# Gallus gallus GORASP2 Uncharacterized protein

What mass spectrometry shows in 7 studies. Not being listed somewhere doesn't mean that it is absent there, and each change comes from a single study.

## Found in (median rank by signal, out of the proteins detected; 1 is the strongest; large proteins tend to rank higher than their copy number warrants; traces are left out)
- midbrain [no. 900 of 5800 (1 study)]
- chondrogenic micromass culture [no. 1100 of 5900 (1 study)]
- brain [no. 1700 of 6300 (1 study)]
- liver [no. 1500 of 5300 (1 study)]
- bursa of Fabricius (Gallus gallus with Reticuloendotheliosis virus) [no. 2100 of 5600 (1 study)]
- DT40 cells [no. 2200 of 5100 (2 studies, 1800 to 2600)]

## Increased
- chondrogenic micromass cultures from chicken embryonic limb bud chondroprogenitor cells | day 15 vs day 1 of chondrogenic culture | 1.8× (n=3)
- chondrogenic micromass cultures from chicken embryonic limb bud chondroprogenitor cells | day 6 vs day 1 of chondrogenic culture | 1.7× (n=3)